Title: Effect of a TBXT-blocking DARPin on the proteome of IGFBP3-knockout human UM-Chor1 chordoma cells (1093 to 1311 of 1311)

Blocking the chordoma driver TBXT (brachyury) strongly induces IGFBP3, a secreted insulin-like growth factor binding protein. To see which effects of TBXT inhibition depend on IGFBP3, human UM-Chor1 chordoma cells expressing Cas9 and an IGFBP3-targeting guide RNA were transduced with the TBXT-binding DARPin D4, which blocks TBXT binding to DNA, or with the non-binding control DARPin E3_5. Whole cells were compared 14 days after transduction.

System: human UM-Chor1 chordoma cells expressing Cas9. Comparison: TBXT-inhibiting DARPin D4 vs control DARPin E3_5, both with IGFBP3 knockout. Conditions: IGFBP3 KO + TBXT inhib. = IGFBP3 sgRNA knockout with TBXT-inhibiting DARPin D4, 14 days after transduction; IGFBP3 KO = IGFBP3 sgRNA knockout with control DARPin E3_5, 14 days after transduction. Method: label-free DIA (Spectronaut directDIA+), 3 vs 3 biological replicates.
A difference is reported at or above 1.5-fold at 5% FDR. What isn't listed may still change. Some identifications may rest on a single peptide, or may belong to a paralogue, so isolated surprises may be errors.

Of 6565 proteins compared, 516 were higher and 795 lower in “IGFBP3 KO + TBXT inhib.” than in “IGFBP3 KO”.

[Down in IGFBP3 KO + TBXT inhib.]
TRUB1 (Pseudouridylate synthase TRUB1): 1.7×, 3/3 agree; PIR (Pirin): 1.7×, 3/3 agree; TUBA8 (Tubulin alpha-8 chain): 1.7×, 3/3 agree; TTC28 (Tetratricopeptide repeat protein 28): 1.7×, 3/3 agree; TMEM97 (Sigma intracellular receptor 2): 1.7×, 3/3 agree; NDUFB7 (NADH dehydrogenase [ubiquinone] 1 beta subcomplex subunit 7): 1.7×, 3/3 agree; STXBP2 (Syntaxin-binding protein 2): 1.7×, 3/3 agree; DGKB (Diacylglycerol kinase beta): 1.7×, 3/3 agree; PSMB10 (Proteasome subunit beta type-10): 1.7×, 3/3 agree; ALG12 (Dol-P-Man:Man(7)GlcNAc(2)-PP-Dol alpha-1,6-mannosyltransferase): 1.7×, 3/3 agree; KRAS (GTPase KRas): 1.7×, 3/3 agree; FHIT (Bis(5'-adenosyl)-triphosphatase): 1.7×, 2/2 agree; FAM200C (Protein FAM200C): 1.7×, 3/3 agree; GALE (UDP-glucose 4-epimerase): 1.7×, 3/3 agree; ZNF830 (Zinc finger protein 830): 1.7×, 3/3 agree; SRGAP2 (SLIT-ROBO Rho GTPase-activating protein 2): 1.7×, 3/3 agree; ARL6IP1 (ADP-ribosylation factor-like protein 6-interacting protein 1): 1.7×, 3/3 agree; AACS (Acetoacetyl-CoA synthetase): 1.7×, 3/3 agree; PFKFB4 (6-phosphofructo-2-kinase/fructose-2,6-bisphosphatase 4): 1.7×, 3/3 agree; ARHGAP31 (Rho GTPase-activating protein 31): 1.7×, 3/3 agree; PRIM1 (DNA primase small subunit): 1.7×, 3/3 agree; PPIP5K2 (Inositol hexakisphosphate and diphosphoinositol-pentakisphosphate kinase 2): 1.7×, 3/3 agree; NEMP1 (Nuclear envelope integral membrane protein 1): 1.7×, 3/3 agree.
PRUNE1 (Exopolyphosphatase PRUNE1): 1.7×, 3/3 agree; RHBDD2 (Rhomboid domain-containing protein 2): 1.7×, 3/3 agree; APEH (Acylamino-acid-releasing enzyme): 1.7×, 3/3 agree; ULK1 (Serine/threonine-protein kinase ULK1): 1.7×, 3/3 agree; RNF213 (E3 ubiquitin-protein ligase RNF213): 1.7×, 3/3 agree; AP3S2 (AP-3 complex subunit sigma-2): 1.7×, 3/3 agree; NRM (Nurim): 1.7×, 3/3 agree; AMACR (Alpha-methylacyl-CoA racemase): 1.7×, 3/3 agree; S100A10 (Protein S100-A10): 1.7×, 3/3 agree; CD9 (CD9 antigen): 1.7×, 3/3 agree; ANKRD44 (Serine/threonine-protein phosphatase 6 regulatory ankyrin repeat subunit B): 1.7×, 3/3 agree; PPFIBP1 (Liprin-beta-1): 1.7×, 3/3 agree; RHEB (GTP-binding protein Rheb): 1.7×, 3/3 agree; RAD51C (DNA repair protein RAD51 homolog 3): 1.7×, 3/3 agree; NFIX (Nuclear factor 1 X-type): 1.7×, 3/3 agree; STAMBP (STAM-binding protein): 1.7×, 3/3 agree; RHOD (Rho-related GTP-binding protein RhoD): 1.7×, 3/3 agree; TNPO2 (Transportin-2): 1.7×, 3/3 agree; RCC2 (Protein RCC2): 1.7×, 3/3 agree; KLHL21 (Kelch-like protein 21): 1.7×, 3/3 agree; STOM (Stomatin): 1.7×, 3/3 agree; TRAF2 (TNF receptor-associated factor 2): 1.7×, 3/3 agree; IFIT2 (Interferon-induced protein with tetratricopeptide repeats 2): 1.7×, 3/3 agree.
PCDHGC3 (Protocadherin gamma-C3): 1.7×, 3/3 agree; NDUFA11 (NADH dehydrogenase [ubiquinone] 1 alpha subcomplex subunit 11): 1.7×, 3/3 agree; GFPT1 (Glutamine--fructose-6-phosphate aminotransferase [isomerizing] 1): 1.7×, 3/3 agree; ALAD (Delta-aminolevulinic acid dehydratase): 1.7×, 3/3 agree; ARL5B (ADP-ribosylation factor-like protein 5B): 1.7×, 3/3 agree; DGKA (Diacylglycerol kinase alpha): 1.7×, 3/3 agree; FLOT1 (Flotillin-1): 1.7×, 3/3 agree; SRR (Serine racemase): 1.7×, 3/3 agree; NCOA7 (Nuclear receptor coactivator 7): 1.7×, 3/3 agree; DYNC1H1 (Cytoplasmic dynein 1 heavy chain 1): 1.7×, 3/3 agree; CHAMP1 (Chromosome alignment-maintaining phosphoprotein 1): 1.7×, 3/3 agree; MIEN1 (Migration and invasion enhancer 1): 1.7×, 3/3 agree; SLC1A5 (Neutral amino acid transporter B(0)): 1.7×, 3/3 agree; TBCB (Tubulin-folding cofactor B): 1.7×, 3/3 agree; XRCC1 (DNA repair protein XRCC1): 1.7×, 3/3 agree; MGLL (Monoglyceride lipase): 1.7×, 3/3 agree; CDK6 (Cyclin-dependent kinase 6): 1.7×, 3/3 agree; CMBL (Carboxymethylenebutenolidase homolog): 1.7×, 3/3 agree; PLEKHA1 (Pleckstrin homology domain-containing family A member 1): 1.7×, 3/3 agree; PIGN (GPI ethanolamine phosphate transferase 1): 1.6×, 3/3 agree; TXNRD3 (Thioredoxin reductase 3): 1.6×, 3/3 agree; PRAG1 (Inactive tyrosine-protein kinase PRAG1): 1.6×, 3/3 agree; MAP2K5 (Dual specificity mitogen-activated protein kinase kinase 5): 1.6×, 3/3 agree.
PHLDB1 (Pleckstrin homology-like domain family B member 1): 1.6×, 3/3 agree; GHDC (GH3 domain-containing protein): 1.6×, 3/3 agree; HACE1 (E3 ubiquitin-protein ligase HACE1): 1.6×, 3/3 agree; PSMB9 (Proteasome subunit beta type-9): 1.6×, 3/3 agree; VCL (Vinculin): 1.6×, 3/3 agree; IQSEC1 (IQ motif and SEC7 domain-containing protein 1): 1.6×, 3/3 agree; HSPA4L (Heat shock 70 kDa protein 4L): 1.6×, 3/3 agree; MAP4K2 (Mitogen-activated protein kinase kinase kinase kinase 2): 1.6×, 3/3 agree; LCP1 (Plastin-2): 1.6×, 3/3 agree; SEC24D (Protein transport protein Sec24D): 1.6×, 3/3 agree; RFC5 (Replication factor C subunit 5): 1.6×, 3/3 agree; ALDOC (Fructose-bisphosphate aldolase C): 1.6×, 3/3 agree; GNB5 (Guanine nucleotide-binding protein subunit beta-5): 1.6×, 3/3 agree; MFAP3 (Microfibril-associated glycoprotein 3): 1.6×, 2/2 agree; PEMT (Phosphatidylethanolamine N-methyltransferase): 1.6×, 3/3 agree; FAM111A (Serine protease FAM111A): 1.6×, 3/3 agree; RFC4 (Replication factor C subunit 4): 1.6×, 3/3 agree; ZNF24 (Zinc finger protein 24): 1.6×, 3/3 agree; CYRIA (CYFIP-related Rac1 interactor A): 1.6×, 3/3 agree; UAP1L1 (UDP-N-acetylhexosamine pyrophosphorylase-like protein 1): 1.6×, 3/3 agree; H3C1/H3-3A/H3-4/… (Histone H3.1): 1.6×, 3/3 agree; RAB3A (Ras-related protein Rab-3A): 1.6×, 3/3 agree; FRMD8 (FERM domain-containing protein 8): 1.6×, 3/3 agree.
UBE2O ((E3-independent) E2 ubiquitin-conjugating enzyme): 1.6×, 3/3 agree; SERPINB6 (Serpin B6): 1.6×, 3/3 agree; GSTCD (Glutathione S-transferase C-terminal domain-containing protein): 1.6×, 3/3 agree; FLNC (Filamin-C): 1.6×, 3/3 agree; CKB (Creatine kinase B-type): 1.6×, 3/3 agree; GCA (Grancalcin): 1.6×, 3/3 agree; ABLIM1 (Actin-binding LIM protein 1): 1.6×, 3/3 agree; TUBGCP3 (Gamma-tubulin complex component 3): 1.6×, 3/3 agree; ACAT2 (Acetyl-CoA acetyltransferase, cytosolic): 1.6×, 3/3 agree; GLCCI1 (Glucocorticoid-induced transcript 1 protein): 1.6×, 3/3 agree; AFAP1 (Actin filament-associated protein 1): 1.6×, 3/3 agree; RASSF7 (Ras association domain-containing protein 7): 1.6×, 3/3 agree; CTCF (Transcriptional repressor CTCF): 1.6×, 3/3 agree; TRPS1 (Zinc finger transcription factor Trps1): 1.6×, 2/2 agree; MYL6B (Myosin light chain 6B): 1.6×, 3/3 agree; RNF167 (E3 ubiquitin-protein ligase RNF167): 1.6×, 3/3 agree; STAG1 (Cohesin subunit SA-1): 1.6×, 3/3 agree; BLOC1S4 (Biogenesis of lysosome-related organelles complex 1 subunit 4): 1.6×, 3/3 agree; DDX59 (Probable ATP-dependent RNA helicase DDX59): 1.6×, 3/3 agree; NPR2 (Atrial natriuretic peptide receptor 2): 1.6×, 3/3 agree; TRIM21 (E3 ubiquitin-protein ligase TRIM21): 1.6×, 3/3 agree; SRSF4 (Serine/arginine-rich splicing factor 4): 1.6×, 3/3 agree; DPP8 (Dipeptidyl peptidase 8): 1.6×, 3/3 agree.
MSRA (Mitochondrial peptide methionine sulfoxide reductase): 1.6×, 3/3 agree; PANK4 (4'-phosphopantetheine phosphatase): 1.6×, 3/3 agree; WDR83 (WD repeat domain-containing protein 83): 1.6×, 3/3 agree; P2RX4 (P2X purinoceptor 4): 1.6×, 3/3 agree; USP24 (Ubiquitin carboxyl-terminal hydrolase 24): 1.6×, 3/3 agree; MVK (Mevalonate kinase): 1.6×, 3/3 agree; KLHL22 (Kelch-like protein 22): 1.6×, 3/3 agree; CSK (Tyrosine-protein kinase CSK): 1.6×, 3/3 agree; CHD3 (Chromodomain-helicase-DNA-binding protein 3): 1.6×, 3/3 agree; PTER (N-acetyltaurine hydrolase): 1.6×, 3/3 agree; GET1 (Guided entry of tail-anchored proteins factor 1): 1.6×, 3/3 agree; ANKH (Mineralization regulator ANKH): 1.6×, 3/3 agree; GMPPA (Mannose-1-phosphate guanylyltransferase regulatory subunit alpha): 1.6×, 3/3 agree; RRM2B (Ribonucleoside-diphosphate reductase subunit M2 B): 1.6×, 3/3 agree; EPHX2 (Bifunctional epoxide hydrolase 2): 1.6×, 3/3 agree; CAVIN1 (Caveolae-associated protein 1): 1.6×, 3/3 agree; ZFP36L2 (mRNA decay activator protein ZFP36L2): 1.6×, 3/3 agree; ABCB11 (Bile salt export pump): 1.6×, 2/2 agree; ECH1 (Delta(3,5)-Delta(2,4)-dienoyl-CoA isomerase, mitochondrial): 1.6×, 3/3 agree; SLC26A11 (Sodium-independent sulfate anion transporter): 1.6×, 3/3 agree; DYNLL2 (Dynein light chain 2, cytoplasmic): 1.6×, 3/3 agree; BAZ1B (Tyrosine-protein kinase BAZ1B): 1.6×, 3/3 agree; CNN2 (Calponin-2): 1.6×, 3/3 agree.
MTA3 (Metastasis-associated protein MTA3): 1.6×, 3/3 agree; STAG2 (Cohesin subunit SA-2): 1.6×, 3/3 agree; MYADM (Myeloid-associated differentiation marker): 1.6×, 3/3 agree; SP3 (Transcription factor Sp3): 1.6×, 3/3 agree; CFAP410 (Cilia- and flagella-associated protein 410): 1.6×, 3/3 agree; IGSF8 (Immunoglobulin superfamily member 8): 1.6×, 3/3 agree; BLMH (Bleomycin hydrolase): 1.6×, 3/3 agree; PYGB (Glycogen phosphorylase, brain form): 1.6×, 3/3 agree; ZBTB4 (Zinc finger and BTB domain-containing protein 4): 1.6×, 3/3 agree; CUL7 (Cullin-7): 1.6×, 3/3 agree; WIPF1 (WAS/WASL-interacting protein family member 1): 1.6×, 3/3 agree; IFRD1 (Interferon-related developmental regulator 1): 1.6×, 3/3 agree; HPS5 (BLOC-2 complex member HPS5): 1.6×, 3/3 agree; PSIP1 (PC4 and SFRS1-interacting protein): 1.6×, 3/3 agree; TCEA1 (Transcription elongation factor A protein 1): 1.6×, 3/3 agree; GALK1 (Galactokinase): 1.6×, 3/3 agree; VAV2 (Guanine nucleotide exchange factor VAV2): 1.6×, 3/3 agree; GUSB (Beta-glucuronidase): 1.6×, 3/3 agree; OBSL1 (Obscurin-like protein 1): 1.6×, 3/3 agree; SNX30 (Sorting nexin-30): 1.6×, 3/3 agree; REEP1 (Receptor expression-enhancing protein 1): 1.6×, 3/3 agree; CRIM1 (Cysteine-rich motor neuron 1 protein): 1.6×, 3/3 agree; RPS6KB1 (Ribosomal protein S6 kinase beta-1): 1.6×, 3/3 agree.
TSPAN4 (Tetraspanin-4): 1.6×, 3/3 agree; RFC3 (Replication factor C subunit 3): 1.6×, 3/3 agree; DOLPP1 (Dolichyldiphosphatase 1): 1.6×, 3/3 agree; GTPBP1 (GTP-binding protein 1): 1.6×, 3/3 agree; PPP2CB (Serine/threonine-protein phosphatase 2A catalytic subunit beta isoform): 1.6×, 3/3 agree; DDR1 (Epithelial discoidin domain-containing receptor 1): 1.6×, 3/3 agree; ADAM15 (Disintegrin and metalloproteinase domain-containing protein 15): 1.6×, 3/3 agree; TARS3 (Threonine--tRNA ligase 2, cytoplasmic): 1.5×, 3/3 agree; INPP4B (Inositol polyphosphate 4-phosphatase type II): 1.5×, 3/3 agree; NAGLU (Alpha-N-acetylglucosaminidase): 1.5×, 3/3 agree; RHBDF1 (Inactive rhomboid protein 1): 1.5×, 3/3 agree; USP4 (Ubiquitin carboxyl-terminal hydrolase 4): 1.5×, 3/3 agree; TECPR1 (Tectonin beta-propeller repeat-containing protein 1): 1.5×, 3/3 agree; TTC1 (Tetratricopeptide repeat protein 1): 1.5×, 3/3 agree; UNC13B (Protein unc-13 homolog B): 1.5×, 3/3 agree; TRIOBP (TRIO and F-actin-binding protein): 1.5×, 3/3 agree; RAF1 (RAF proto-oncogene serine/threonine-protein kinase): 1.5×, 3/3 agree; FLOT2 (Flotillin-2): 1.5×, 3/3 agree; CTNNB1 (Catenin beta-1): 1.5×, 3/3 agree; VPS13A (Intermembrane lipid transfer protein VPS13A): 1.5×, 3/3 agree; SEC13 (Protein SEC13 homolog): 1.5×, 3/3 agree; XPC (DNA repair protein complementing XP-C cells): 1.5×, 3/3 agree; PEPD (Xaa-Pro dipeptidase): 1.5×, 3/3 agree.
PCTP (Phosphatidylcholine transfer protein): 1.5×, 3/3 agree; SPECC1L (Cytospin-A): 1.5×, 3/3 agree; PGM1 (Phosphoglucomutase-1): 1.5×, 3/3 agree; THYN1 (Thymocyte nuclear protein 1): 1.5×, 3/3 agree; EZR (Ezrin): 1.5×, 3/3 agree; APOBEC3F (DNA dC->dU-editing enzyme APOBEC-3F): 1.5×, 3/3 agree; PCYOX1L (Prenylcysteine oxidase 1-like): 1.5×, 3/3 agree; MYO5B (Unconventional myosin-Vb): 1.5×, 3/3 agree; NATD1 (Protein NATD1): 1.5×, 3/3 agree; EVPL (Envoplakin): 1.5×, 3/3 agree; MGME1 (Mitochondrial genome maintenance exonuclease 1): 1.5×, 2/2 agree; FN3KRP (Ketosamine-3-kinase): 1.5×, 3/3 agree; RPS6KA4 (Ribosomal protein S6 kinase alpha-4): 1.5×, 3/3 agree; ORC3 (Origin recognition complex subunit 3): 1.5×, 3/3 agree; CCDC9 (Coiled-coil domain-containing protein 9): 1.5×, 3/3 agree; PPAT (Amidophosphoribosyltransferase): 1.5×, 3/3 agree; PLCG1 (1-phosphatidylinositol 4,5-bisphosphate phosphodiesterase gamma-1): 1.5×, 3/3 agree; HLA-B (HLA class I histocompatibility antigen, B alpha chain): 1.5×, 3/3 agree; PDK1 ([Pyruvate dehydrogenase (acetyl-transferring)] kinase isozyme 1, mitochondrial): 1.5×, 3/3 agree; NXN (Nucleoredoxin): 1.5×, 3/3 agree; NUDCD3 (NudC domain-containing protein 3): 1.5×, 3/3 agree; YAP1 (Transcriptional coactivator YAP1): 1.5×, 3/3 agree; APOL1 (Apolipoprotein L1): 1.5×, 3/3 agree.
ACTR1B (Beta-centractin): 1.5×, 3/3 agree; AMPD2 (AMP deaminase 2): 1.5×, 3/3 agree; CTIF (CBP80/20-dependent translation initiation factor): 1.5×, 3/3 agree; SLC17A5 (Sialin): 1.5×, 3/3 agree; FER (Tyrosine-protein kinase Fer): 1.5×, 3/3 agree; AP1S2 (AP-1 complex subunit sigma-2): 1.5×, 3/3 agree; FUT8 (Alpha-(1,6)-fucosyltransferase): 1.5×, 3/3 agree; CHST14 (Carbohydrate sulfotransferase 14): 1.5×, 3/3 agree; RBCK1 (RanBP-type and C3HC4-type zinc finger-containing protein 1): 1.5×, 3/3 agree; TBC1D2B (TBC1 domain family member 2B): 1.5×, 3/3 agree; NCK1 (SH2/SH3 adapter protein NCK1): 1.5×, 3/3 agree; KDELR3 (ER lumen protein-retaining receptor 3): 1.5×, 3/3 agree.